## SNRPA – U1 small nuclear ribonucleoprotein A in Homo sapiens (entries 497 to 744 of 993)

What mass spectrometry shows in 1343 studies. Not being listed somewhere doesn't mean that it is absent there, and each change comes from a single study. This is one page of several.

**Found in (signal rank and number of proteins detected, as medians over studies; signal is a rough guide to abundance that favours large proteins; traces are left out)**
* uterine fluid	#890 of 2400 (1 study)
* AGS cells	#1300 of 5300 (3 studies, 810 to 1600)
* HBLAK cells	#900 of 2400 (1 study)
* monocytes	#980 of 2900 (4 studies, 470 to 1600)
* colon organoids	#1100 of 3300 (3 studies, 330 to 1800)
* UPMD2 cells	#1000 of 3200 (1 study)
* RC-K8 cells	#1600 of 7800 (1 study)
* dental pulp stem cells	#1200 of 4400 (1 study)
* cardiac fibroblasts	#1000 of 3200 (2 studies)
* colon	#1200 of 4400 (7 studies, 290 to 2000)
* dermal fibroblasts	#1400 of 5300 (10 studies, middle half 1000 to 1500)
* keratinocytes	#1200 of 4100 (6 studies, 510 to 2000)
* 1321N1 cells	#1900 of 11000 (1 study)
* iPSC-derived neuronal cells	#1600 of 7600 (1 study)
* iPSC-derived retinal pigment epithelium	#1600 of 7600 (1 study)
* luminal progenitor cells	#1400 of 5800 (1 study)
* epidermis of skin equivalent	#1100 of 3700 (1 study)
* KM12SM cells	#1500 of 6700 (1 study)
* 3D bone model	#1100 of 3300 (1 study)
* ES-2 cells	#1300 of 4800 (1 study)
* alveolar type 2 epithelial cells	#960 of 2600 (1 study)
* skull	#1200 of 4200 (2 studies, 1100 to 1300)
* hTERT RPE-1 cells	#1600 of 7100 (3 studies, 1200 to 2900)
* CaOV3 cells	#1400 of 5000 (1 study)
* urothelial tumoroids	#1200 of 3800 (1 study)
* NCI-H838 cells	#1100 of 3100 (1 study)
* tonsil	#1100 of 3600 (2 studies, 1100 to 1200)
* fibroblastic foci	#860 of 2000 (2 studies, 710 to 1000)
* metastatic pancreatic ductal adenocarcinoma tumor	#1600 of 7000 (1 study)
* MEL202 R625G-DEG cells	#1700 of 7900 (1 study)
* COR-L24 cells	#1800 of 8500 (1 study)
* macrophages	#1200 of 3900 (1 study)
* pelvis	#1400 of 5400 (1 study)
* liver metastasis	#1600 of 7000 (1 study)
* K029A cells	#1600 of 6600 (1 study)
* MRC-5 cells	#1200 of 3500 (3 studies, 580 to 1900)
* SK-MEL-239 cells	#1300 of 4700 (1 study)
* dermal lymphatic endothelial cells	#1300 of 4600 (1 study)
* stem cell-derived cardiomyocyte aggregates	#1200 of 4000 (1 study)
* H4 cells	#1400 of 5100 (1 study)
* pheochromocytoma cells	#1200 of 3600 (1 study)
* HFFF2 cells (Homo sapiens with Human betaherpesvirus 5)	#1600 of 6800 (1 study)
* SaOS-2 cells	#1600 of 7000 (1 study)
* KURAMOCHI cells	#1400 of 5100 (1 study)
* exocrine pancreas	#1500 of 5800 (2 studies, 910 to 2100)
* choroid plexus organoids	#1600 of 6300 (1 study)
* MOLT-16 cells	#1200 of 3400 (1 study)
* osteoblasts	#1700 of 7100 (1 study)
* breast	#1600 of 6600 (2 studies, 1400 to 1800)
* SW48 cells	#1200 of 3400 (1 study)
* pancreatic stroma	#900 of 2000 (1 study)
* pancreatic ductal adenocarcinoma cells	#760 of 1400 (1 study)
* monocyte-derived macrophages	#1400 of 5000 (8 studies, middle half 950 to 1700)
* limbal epithelial stem cells	#1300 of 4100 (1 study)
* frontal cortex	#1500 of 5500 (2 studies, 920 to 2100)
* bronchial epithelial cells	#1200 of 3700 (3 studies, 770 to 1300)
* OKF6/TERT1 cells	#1300 of 4100 (1 study)
* colon cancer cells	#1600 of 6100 (1 study)
* ascending colon	#970 of 2300 (1 study)
* LNCaP cells	#1400 of 5000 (8 studies, middle half 780 to 1900)
* SK-OV-3 cells	#1300 of 3900 (5 studies, 330 to 1300)
* esophagus	#1400 of 4600 (4 studies, 1000 to 1900)
* patient-derived glioblastoma cells	#1300 of 4100 (1 study)
* mammary xenograft tumor (Homo sapiens with Mus musculus)	#1800 of 8100 (1 study)
* monocyte-derived dendritic cells	#940 of 2100 (1 study)
* HPDE cells	#1000 of 2500 (1 study)
* SiHa cells (Homo sapiens with Human papillomavirus type 16)	#1300 of 3900 (1 study)
* OVSAHO cells	#1500 of 5000 (1 study)
* D283 Med cells	#2000 of 9600 (1 study)
* skin	#1200 of 3600 (8 studies, middle half 1100 to 1400)
* blood neutrophils	#1300 of 4000 (7 studies, 1200 to 2700)
* Caki-2 cells	#1200 of 3300 (1 study)
* N/TERT keratinocytes	#1400 of 4700 (1 study)
* HFF-1 cells (Homo sapiens with Monkeypox virus)	#1100 of 3000 (1 study)
* iPSC-derived podocytes	#1200 of 3400 (1 study)
* Caco-2 cells (Homo sapiens with Severe acute respiratory syndrome coronavirus 2)	#1500 of 5100 (4 studies, 1300 to 2000)
* Caki-1 cells	#1200 of 3400 (1 study)
* jejunal enterocytes	#1600 of 6200 (1 study)
* transplanted colon organoids	#1400 of 4700 (1 study)
* HGEK-16 gingival keratinocytes (Homo sapiens with Aggregatibacter actinomycetemcomitans)	#1200 of 3300 (1 study)
* thyroid gland	#1300 of 4000 (3 studies, 670 to 2500)
* TEX cells	#1700 of 6800 (1 study)
* iPS cells	#1200 of 3400 (5 studies, 420 to 1900)
* OE33 cells	#1400 of 4600 (2 studies, 830 to 2000)
* trophoblast stem cells	#1500 of 5200 (2 studies, 830 to 2200)
* anterior lens capsule	#1600 of 5500 (1 study)
* colorectal tumor	#1300 of 4000 (5 studies, 1100 to 2100)
* prefrontal cortex	#2000 of 8500 (1 study)
* BEAS-2B cells	#1500 of 5100 (2 studies)
* intestinal epithelial cell monolayers	#1600 of 5500 (1 study)
* Capan-2 cells	#1100 of 2400 (3 studies, 600 to 1100)
* skin mast cells	#1200 of 2900 (1 study)
* prostate	#1500 of 4700 (2 studies)
* ECRF24 cells	#1200 of 3300 (1 study)
* ovarian clear cell carcinoma cells	#1700 of 6100 (1 study)
* HFFF2 cells	#1800 of 6700 (1 study)
* OMM2.5 cells	#1300 of 3400 (1 study)
* ACHN cells	#1300 of 3400 (1 study)
* CHME3 cells	#1300 of 3800 (1 study)
* exocrine pancreas parenchyma	#1100 of 2500 (1 study)
* cytotrophoblast progenitor cells	#1200 of 2900 (1 study)
* HCT-15 cells	#1700 of 5900 (2 studies, 1500 to 1900)
* synovial fibroblasts	#1400 of 4100 (2 studies, 500 to 2300)
* pancreatic stellate cells	#1400 of 4200 (1 study)
* UPMM3 cells	#1200 of 3200 (1 study)
* epithelium overlying fibroblastic foci	#1100 of 2500 (1 study)
* NCI-H660 cells	#2200 of 9500 (1 study)
* BT40 cells	#1500 of 4600 (1 study)
* CD8+ T cell clones	#1200 of 2800 (1 study)
* KM12C cells	#1800 of 6800 (1 study)
* skeletal muscle myotubes	#1300 of 3600 (1 study)
* BPH1 cells	#890 of 1600 (1 study)
* bone marrow leukemic blasts	#1000 of 2200 (1 study)
* lung tumor	#1600 of 4700 (5 studies, 590 to 3900)
* 786-O cells	#1100 of 2200 (1 study)
* Caco-2 cells	#1600 of 4900 (6 studies, 980 to 3300)
* pancreas	#1400 of 3600 (6 studies, 720 to 1600)
* placenta	#1000 of 2100 (2 studies, 810 to 1300)
* NIH:OVCAR-3 cells	#1600 of 4900 (1 study)
* differentiated neurons	#1300 of 3200 (1 study)
* Patu-T cells	#1200 of 2800 (1 study)
* AsPC-1 cells	#1500 of 4000 (3 studies, 1000 to 1700)
* hepatic progenitor cells	#1300 of 3400 (1 study)
* granulosa cells	#1500 of 4000 (4 studies, 900 to 2900)
* aortic smooth muscle cells	#1700 of 5300 (1 study)
* RD cells (Homo sapiens with Enterovirus A71)	#1200 of 2600 (1 study)
* decidua	#1000 of 1900 (1 study)
* HPAC cells	#1200 of 2400 (3 studies, 1100 to 1200)
* MRC-5 cells (Homo sapiens with Simian adenovirus Y25 with Severe acute respiratory syndrome coronavirus 2)	#1800 of 5900 (1 study)
* subcutaneous adipose tissue	#1500 of 3900 (3 studies, 1500 to 2300)
* gastric tumor stroma	#940 of 1500 (1 study)
* esophageal epithelium	#1200 of 2500 (1 study)
* UPMM2 cells	#1300 of 3000 (1 study)
* midbrain organoids	#1600 of 4400 (2 studies, 610 to 2600)
* SUIT-2 cells	#1200 of 2300 (2 studies, 1100 to 1200)
* vertebra bone marrow	#1800 of 5400 (1 study)
* bile duct	#1600 of 4600 (1 study)
* neuroepithelial stem cells	#1400 of 3200 (1 study)
* coronary artery endothelial cells	#1500 of 3900 (2 studies, 1200 to 1900)
* amniotic fluid cells	#1300 of 2700 (1 study)
* Purkinje cells	#1400 of 3400 (1 study)
* bone marrow mesenchymal stromal cells	#1700 of 4800 (2 studies, 1200 to 2200)
* SW480 and SW620 cells	#1500 of 3700 (1 study)
* hippocampal graft (Homo sapiens with Mus musculus)	#2100 of 7600 (1 study)
* iPSC-derived macrophages	#1700 of 4500 (4 studies, 1500 to 2200)
* retina	#1600 of 4100 (2 studies, 1400 to 1800)
* distal colon	#980 of 1600 (1 study)
* glioblastoma stem cells	#1300 of 2900 (2 studies, 720 to 2000)
* JJN-3 cells	#2300 of 8400 (1 study)
* meibomian gland carcinoma cells	#1500 of 3800 (1 study)
* proximal colon	#980 of 1600 (1 study)
* mature monocyte-derived dendritic cells (Homo sapiens with human herpesvirus 2)	#1500 of 3800 (1 study)
* aortic valve	#1500 of 3800 (1 study)
* A-498 cells	#1800 of 5300 (2 studies, 1400 to 2200)
* RT-112 cells	#1300 of 2600 (2 studies, 990 to 1600)
* primary hepatocytes	#1800 of 5400 (2 studies, 1700 to 2000)
* urothelial tumor cells	#1500 of 3700 (1 study)
* hepatocyte spheroids	#1400 of 3100 (2 studies, 940 to 1900)
* colon mucosa	#1600 of 4200 (3 studies, 1600 to 2000)
* Hs 766T cells	#1200 of 2400 (2 studies, 1200 to 1300)
* HEK293T cells (Homo sapiens with Severe acute respiratory syndrome coronavirus 2)	#1900 of 5200 (1 study)
* brainstem organoids	#1400 of 3000 (1 study)
* cerebellar cortex	#1000 of 1500 (1 study)
* brown adipocytes	#1400 of 3100 (1 study)
* liver	#1800 of 4700 (19 studies, middle half 1400 to 2000)
* temporal cortex	#1900 of 5300 (1 study)
* cardiac organoids	#1900 of 5200 (2 studies, 1800 to 1900)
* cerebellum	#1600 of 3700 (4 studies, 1200 to 1900)
* bladder cancer cell lines	#1800 of 4900 (1 study)
* CFPAC-1 cells	#1200 of 2200 (2 studies, 1200 to 1300)
* intestine	#1200 of 2200 (1 study)
* meningioma	#1200 of 2100 (1 study)
* monocyte-derived mature dendritic cells (Homo sapiens with Human alphaherpesvirus 2)	#1600 of 3900 (1 study)
* PL45 cells	#1300 of 2500 (1 study)
* SW1710 cells	#1300 of 2500 (1 study)
* H226 cells	#1500 of 3100 (1 study)
* NCI-H929 cells	#2500 of 8500 (1 study)
* endometrium	#1700 of 4000 (1 study)
* THP-1 cells (Homo sapiens with Mycobacterium marinum)	#1500 of 3100 (1 study)
* naive pluripotent stem cells	#1800 of 4300 (1 study)
* ileum	#1600 of 3500 (1 study)
* colon goblet cells	#2200 of 6800 (1 study)
* jejunal enteroids	#2200 of 6700 (1 study)
* LP-1 cells	#2400 of 8100 (1 study)
* adipose tissue mast cells	#1500 of 3000 (1 study)
* pelvis bone marrow	#2000 of 5500 (1 study)
* cancer-associated fibroblasts	#2200 of 6700 (2 studies, 600 to 3900)
* MCF7-TR cells	#1500 of 3100 (1 study)
* thyroid	#1200 of 1900 (2 studies)
* mature monocyte-derived dendritic cells (Homo sapiens with human herpesvirus 1)	#1700 of 3800 (1 study)
* thoracic aorta	#2300 of 6800 (1 study)
* QH cells	#1700 of 3500 (1 study)
* lymph node	#1300 of 2000 (1 study)
* hepatocytes	#1700 of 3500 (7 studies, 920 to 1900)
* mitral valve	#1500 of 3000 (1 study)
* meninges	#1600 of 3100 (1 study)
* myoblasts	#1500 of 2700 (2 studies, 1200 to 1700)
* A549 cells (Homo sapiens with Simian adenovirus Y25 with Severe acute respiratory syndrome coronavirus 2)	#2300 of 6400 (1 study)
* pancreatic cancer cell lines	#1700 of 3500 (1 study)
* hepatocyte-like cells	#1600 of 3300 (1 study)
* liver spheroids	#2200 of 5900 (1 study)
* adrenal gland	#2400 of 6900 (2 studies, 2300 to 2500)
* OPM-2 cells	#2600 of 8100 (1 study)
* HepaRG cells	#1400 of 2300 (2 studies, 1100 to 1700)
* thrombus	#1400 of 2300 (1 study)
* urinary bladder	#2000 of 4600 (1 study)
* monocytes (Homo sapiens with Zika virus)	#1600 of 2800 (1 study)
* myoblasts (Homo sapiens with Zika virus)	#1700 of 3300 (1 study)
* CD4+CCR6+ T cells	#2100 of 5000 (1 study)
* mesenchymal stem cells	#2100 of 4800 (4 studies, 970 to 3800)
* MCF7 and T47D cells	#2600 of 7400 (1 study)
* cerebral cortex	#2200 of 5500 (4 studies, 1900 to 2400)
* monocyte-derived mature dendritic cells (Homo sapiens with Human alphaherpesvirus 1)	#1900 of 3900 (1 study)
* internal thoracic artery endothelial cells	#1700 of 3000 (1 study)
* visceral adipose tissue	#1400 of 2300 (1 study)
* patient-derived tumoroids	#2500 of 6600 (1 study)
* jejunal mucosa	#2400 of 6400 (1 study)
* retinal pigment epithelium	#2600 of 7100 (1 study)
* muscle-tendon tissue	#1700 of 3000 (1 study)
* heart left ventricle	#2500 of 6800 (2 studies, 2100 to 2900)
* kidney	#1700 of 3200 (5 studies, 960 to 1800)
* low-grade serous ovarian carcinoma cell lines	#2300 of 5500 (1 study)
* kidney cortex	#2100 of 4600 (2 studies)
* skin organoid epidermis	#2600 of 7100 (1 study)
* endothelial cells	#2000 of 4300 (1 study)
* mature monocyte-derived dendritic cells	#1900 of 3800 (1 study)
* VL-17A cells	#2500 of 6100 (1 study)
* cultured breast cell line	#2600 of 6900 (1 study)
* interventricular septum	#2300 of 5400 (1 study)
* MDA-MB-231-LM2 cells	#2400 of 5600 (1 study)
* monocyte-derived mature dendritic cells	#2000 of 3900 (1 study)
* lung microvascular endothelial cells	#2200 of 4600 (1 study)
* olfactory neuroepithelial cells	#1700 of 2900 (1 study)
* placental villi	#1800 of 3200 (1 study)
* placental villi (Homo sapiens with Zika virus)	#1800 of 3200 (1 study)
* dentate gyrus	#2300 of 4900 (1 study)
* cancer cell lines	#2700 of 6900 (2 studies, 2400 to 3100)
* skeletal muscle	#2000 of 3600 (2 studies, 1600 to 2300)
* BxPC-3 cells	#1900 of 3300 (3 studies, 1000 to 1900)
* brain	#2300 of 4900 (4 studies, 1600 to 2500)
* 2-cell embryo	#2700 of 6100 (1 study)
* placenta barrier model	#2900 of 7000 (1 study)
* germinal vesicle oocytes	#2700 of 6000 (1 study)
* Hep3B2.1-7 cells	#2800 of 6600 (1 study)
* SNU-423 cells	#2800 of 6600 (1 study)
* right atrium	#2500 of 5200 (2 studies, 2400 to 2600)
* cardiac microtissue	#2000 of 3300 (1 study)
* colon submucosa/wall	#1900 of 3000 (1 study)